## Mesocricetus auratus Tmx1 – Thioredoxin-related transmembrane protein 1

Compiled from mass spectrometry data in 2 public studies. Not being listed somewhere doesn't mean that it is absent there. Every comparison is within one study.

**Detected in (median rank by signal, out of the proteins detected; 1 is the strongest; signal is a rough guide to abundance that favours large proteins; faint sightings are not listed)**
BHK-21 cells	#740 of 7000 (1 study)
inferior colliculus	#1900 of 5000 (1 study)

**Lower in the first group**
4 °C cold exposure vs 37 °C — hamster BHK-21 fibroblast cells — 1.4x (n=4)